== Zymomonas mobilis sacC, Extracellular sucrase ==

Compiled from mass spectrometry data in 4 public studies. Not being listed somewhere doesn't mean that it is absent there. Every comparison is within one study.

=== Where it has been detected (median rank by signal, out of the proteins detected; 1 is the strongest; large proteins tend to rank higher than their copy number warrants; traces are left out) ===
cultured cells — no. 770 of 1600 (3 studies, 440 to 1100)

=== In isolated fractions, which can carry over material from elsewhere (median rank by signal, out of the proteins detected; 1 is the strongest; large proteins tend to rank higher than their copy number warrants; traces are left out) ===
cultured cells, culture medium — no. 170 of 1200 (1 study)

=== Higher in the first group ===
sucrose-adapted growth vs glucose growth — cell pellets of Zymomonas mobilis ZM4 expressing Caulobacter crescentus glycosyl hydrolase GH3 — 15× (n=3)
sucrose-adapted growth vs glucose growth — extracellular fraction (culture supernatant) of Zymomonas mobilis ZM4 expressing Caulobacter crescentus glycosyl hydrolase GH3 — 13× (n=3)
50% hydrolysate vs minimal medium — Zymomonas mobilis ZM4 cultures grown anaerobically — 2.9× (n=3)

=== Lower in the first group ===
cellobiose-adapted growth vs glucose growth — extracellular fraction (culture supernatant) of Zymomonas mobilis ZM4 expressing Caulobacter crescentus glycosyl hydrolase GH3 — 6.5× (n=3)
6 h vs first sample during ammonium-limited shift to N2 fixation — anaerobic minimal-medium cultures of Zymomonas mobilis ZM4 grown on glucose — 2.7× (n=3)
25% hydrolysate vs minimal medium — Zymomonas mobilis ZM4 cultures grown anaerobically — 4.4× (n=3)
100% hydrolysate vs minimal medium — Zymomonas mobilis ZM4 cultures grown anaerobically — 3.7× (n=3)
0.1 M isobutanol vs untreated minimal medium — Zymomonas mobilis ZM4 cultures grown anaerobically — 40× (n=4)